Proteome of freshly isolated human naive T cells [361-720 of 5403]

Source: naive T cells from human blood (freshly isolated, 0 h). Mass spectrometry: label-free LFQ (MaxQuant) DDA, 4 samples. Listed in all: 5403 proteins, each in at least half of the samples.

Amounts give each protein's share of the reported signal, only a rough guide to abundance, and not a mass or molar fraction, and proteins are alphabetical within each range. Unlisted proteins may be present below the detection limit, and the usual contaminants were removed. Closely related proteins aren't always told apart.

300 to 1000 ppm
* A2M
* ACAA2
* ACAP1
* ACAT1
* ACIN1
* ACTN4
* ADAR
* ADD1
* ADD3
* AHCY
* AK2
* AKR1A1
* ANKRD44
* ANP32B
* ANXA2/ANXA2P2
* AP2B1
* API5
* APOC2
* ARHGAP25
* ARPC1B
* ATM
* ATP5F1C
* ATP5PO
* B2M
* BANF1
* BIN1
* C1QBP
* C4BPA
* C9
* CANX
* CAPN1
* CAPZA2
* CBR1
* CBX3
* CDC42
* CHD4
* COPB1
* COPB2
* COPG1
* COX5A
* CPNE1
* CRIP1
* CRLF3
* CRYZ
* CSK
* CYCS
* CYFIP2
* DARS1
* DBI
* DCTN1
* DCXR
* DDX3X
* DDX5
* DDX6
* DECR1
* DLD
* DLST
* DNM2
* ECH1
* EIF2S1
* EIF2S3/EIF2S3B
* EIF3B
* EIF3C/EIF3CL
* EIF3L
* EIF4A2
* ELMO1
* EML4
* ENO2
* EPB41
* EPHX2
* ERH
* ESD
* ETFA
* EWSR1
* F2
* FARSB
* FKBP5
* FLNB
* FMNL1
* G6PD
* GBP1
* GCN1
* GIMAP1
* GIMAP5
* GLO1
* GLRX
* GLYR1
* GRAP2
* GRB2
* GSN
* GSTK1
* GSTO1
* H1-0
* H1-2
* H2AC11/H2AC14/H2AC12
* H3-7
* H3C15
* HADH
* HADHB
* HBA1
* HLA-B
* HMGA1
* HMGN2
* HNRNPAB
* HNRNPDL
* HNRNPH3
* HNRNPUL1
* HP
* HSP90B1
* HSPA4
* IARS1
* IARS2
* IGHA1
* IGHG3
* IGHM
* IGKC
* IMMT
* INPP5D
* IQGAP2
* ITIH2
* ITIH4
* KARS1
* KCNAB2
* KHDRBS1
* KHSRP
* KNG1
* LBR
* LCK
* LIMD2
* LRPPRC
* LUC7L2
* MAPK1
* MOB4
* MTA2
* MTPN
* NACA
* NAP1L4
* NDUFS1
* NFKB1
* NHERF1
* NNT
* NPEPPS
* NUTF2
* OTUB1
* P4HB
* PAK2
* PCBP2
* PDHA1
* PDIA4
* PDS5A
* PDS5B
* PF4
* PGD
* PML
* PPA1
* PPA2
* PPIB
* PPP2CB
* PRDX5
* PRKAR1A
* PRKCA
* PRKCSH
* PSMA2
* PSMA3
* PSMA4
* PSMA7
* PSMB1
* PSMB10
* PSMB2
* PSMB3
* PSMB8
* PSMD1
* PSMD11
* PSMD13
* PTGES3
* PTMA
* RAB7A
* RALY
* RANBP2
* RAP1B/RAP1BL
* RASAL3
* RBBP4
* RBM14
* RCC2
* RGS10
* RHOG
* RPA3
* RPL11
* RPL13A
* RPL22
* RPL28
* RPL31
* RPL32
* RPL35
* RPL36
* RPLP1
* RPN1
* RPRD1B
* RPS10
* RPS15
* RPS17
* RPS23
* RPS25
* RPS26/RPS26P11
* RPS6KA3
* RTRAF
* RUVBL1
* RUVBL2
* S100A11
* S100A4
* SAE1
* SART3
* SERBP1
* SERPINA1
* SF1
* SF3A1
* SF3A3
* SF3B2
* SFXN1
* SH3BGRL3
* SH3BP1
* SMARCA5
* SMC3
* SNRNP70
* SNRPB/SNRPN
* SNRPD1
* SNRPD2
* SNRPD3
* SQOR
* SRP9
* SRRT
* SRSF2
* SRSF7
* SSRP1
* ST13/ST13P4
* STAT5B
* STK10
* STK4
* SUCLG1
* SUCLG2
* SUPT16H
* SYNCRIP
* TAF15
* THRAP3
* THUMPD1
* TMOD3
* TOP1
* TOP2B
* TPR
* TRA2B
* TRAF3IP3
* TUBA4A
* TUBB
* TXN
* U2AF2
* UBA2
* UBA6
* UBE2V1
* UBTF
* UGP2
* UQCRC1
* USP7
* VARS1
* VAV1
* VTN
* XPO1
* YARS1
* YWHAG
* YWHAQ
* ZC3HAV1

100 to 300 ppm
* AARS1
* ABCE1
* ABCF1
* ABHD10
* ACADVL
* AIFM1
* AIP
* ARHGAP4
* ATP1A1
* ATP5PB
* ATP5PD
* BIN2
* BUB3
* CD3E
* CELF2
* CORO7-PAM16
* COX6B1
* CPSF6
* CTBP1
* DAZAP1
* DDT/DDTL
* DDX21
* DDX46
* DEF6
* DOCK10
* DOCK11
* EEF1B2
* EIF3F
* EIF3I
* EIF3M
* FLOT1
* FNBP1
* GATD3
* GDI1
* GRHPR
* HARS1
* HDAC1
* HSPH1
* IMPDH2
* IRAG2
* ITIH1
* LONP1
* LSM2
* MAGOHB
* NARS1
* NUP210
* PAFAH1B1
* PCMT1
* PDHB
* PGLS
* PGM1
* PRPSAP2
* PSMC2
* PSMC4
* PSMD5
* RANBP1
* RBBP7
* RBM3
* RPA2
* RPL29
* RPL35A
* RPS21
* RPS27L
* RPS28
* SARNP
* SKAP1
* SLC25A11
* SMARCC2
* SNRPA1
* SRSF6
* SUMO2
* SYNE2
* TAP1
* TAPBP
* TARDBP
* TCERG1
* TNPO1
* TOR1AIP1
* TPP2
* TSNAX
* U2AF1
* UBE2L3
* UGGT1
* USP14
* VASP
* VDAC2
* VPS13C
* VPS35
* VPS4B
* ZYX